# Arabidopsis thaliana DHDPS2 (4-hydroxy-tetrahydrodipicolinate synthase 2, chloroplastic)

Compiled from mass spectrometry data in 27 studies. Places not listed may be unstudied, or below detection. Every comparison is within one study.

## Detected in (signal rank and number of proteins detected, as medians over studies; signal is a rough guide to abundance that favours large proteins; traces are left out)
- cultured cells; no. 900 of 3500 (3 studies, 710 to 1800)
- cell suspension culture; no. 1400 of 4800 (1 study)
- rosette; no. 1500 of 3800 (3 studies, 1300 to 1700)
- seedling; no. 1700 of 4500 (10 studies, middle half 1300 to 2200)
- seedling (Arabidopsis thaliana with Actinacidiphila bryophytorum); no. 1300 of 2400 (1 study)
- seedling (Arabidopsis thaliana with Actinacidiphila cocklensis); no. 1400 of 2400 (1 study)
- whole plant; no. 2000 of 4800 (4 studies, 1000 to 6500)
- shoot; no. 2100 of 5200 (4 studies, 710 to 2600)
- seed; no. 3200 of 7800 (1 study)
- root; no. 3000 of 6600 (3 studies, 1100 to 3100)

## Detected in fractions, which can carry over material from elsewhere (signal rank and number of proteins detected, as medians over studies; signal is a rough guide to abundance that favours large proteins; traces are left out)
- cell suspension culture, soluble fraction; no. 1000 of 6000 (1 study)

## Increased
- seeds of Arabidopsis thaliana accession Col-0 | imbibed (48 h) vs freshly harvested seeds, polysomal fraction | 6.9-fold (n=3)

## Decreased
- leaves of 5-week-old Arabidopsis thaliana Col-0 plants | 8 h high light vs normal light | 2.1-fold (n=4)
- Arabidopsis thaliana plants | carbon starvation vs control with carbon, in atg5 knockout | 1.6-fold (n=4)
- Arabidopsis thaliana plants | nitrogen starvation vs control with nitrogen, in atg7 knockout | 2.5-fold (n=4)